Macaca mulatta Transthyretin (TTR)

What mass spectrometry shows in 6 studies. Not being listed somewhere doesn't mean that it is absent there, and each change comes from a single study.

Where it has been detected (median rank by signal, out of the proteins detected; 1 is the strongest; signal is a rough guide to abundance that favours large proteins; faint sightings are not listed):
cerebrospinal fluid [rank 7 of 750 (1 study)]
aqueous humor [rank 9 of 170 (1 study)]
femoral vein [rank 140 of 3300 (1 study)]
thyroid gland [rank 180 of 5000 (1 study)]
aortic arch [rank 180 of 4800 (1 study)]
facial skin [rank 170 of 3400 (1 study)]
uterus [rank 200 of 4800 (1 study)]
skin of back [rank 230 of 5300 (1 study)]
femoral artery [rank 190 of 3500 (1 study)]
ovary [rank 230 of 4400 (1 study)]
carotid artery [rank 270 of 4500 (1 study)]
kidney [rank 310 of 5900 (1 study)]
cecum [rank 330 of 6500 (1 study)]
pancreas [rank 350 of 5300 (1 study)]
lung [rank 380 of 6200 (1 study)]
fallopian tube [rank 400 of 6400 (1 study)]
seminal plasma [rank 200 of 1600 (1 study)]
adrenal gland [rank 500 of 7100 (1 study)]
thymus [rank 490 of 6800 (1 study)]
pituitary gland [rank 520 of 7200 (1 study)]
heart [rank 400 of 3300 (1 study)]
stomach [rank 580 of 6600 (1 study)]
ileocecum [rank 610 of 5300 (1 study)]
duodenum [rank 660 of 5900 (1 study)]
liver [rank 690 of 4900 (1 study)]
skeletal muscle [rank 530 of 2000 (1 study)]
spleen [rank 1400 of 6400 (1 study)]
primary visual cortex [rank 840 of 1200 (1 study)]
hippocampus [rank 2100 of 5800 (1 study)]
frontal pole [rank 2400 of 6000 (1 study)]
hypothalamus [rank 2600 of 6100 (1 study)]
supramarginal gyrus [rank 2700 of 6200 (1 study)]
superior temporal gyrus [rank 2800 of 6000 (1 study)]

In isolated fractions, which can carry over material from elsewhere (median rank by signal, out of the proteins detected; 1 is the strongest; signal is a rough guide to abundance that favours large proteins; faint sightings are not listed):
amniotic fluid, depleted of abundant proteins [rank 42 of 1300 (1 study)]

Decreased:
gestation day 135 vs day 85 [albumin-depleted amniotic fluid from pregnant rhesus macaques]: 1.4× (n=7)